# LOC106578170, Fibrinogen beta chain-like in Salmo salar [A0A1S3NAJ7]

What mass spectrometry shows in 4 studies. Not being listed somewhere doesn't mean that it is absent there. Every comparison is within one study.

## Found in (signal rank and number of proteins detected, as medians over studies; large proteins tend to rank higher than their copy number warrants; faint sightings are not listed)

  blood plasma | no. 19 of 370 (1 study)
  blood serum | no. 24 of 440 (1 study)
  pituitary gland | no. 200 of 9400 (1 study)
  skin mucus | no. 390 of 860 (1 study)
  medulla oblongata | no. 1300 of 9100 (1 study)
  cerebellum | no. 1400 of 9300 (1 study)
  telencephalon | no. 1600 of 9700 (1 study)
  optic tectum | no. 1700 of 9400 (1 study)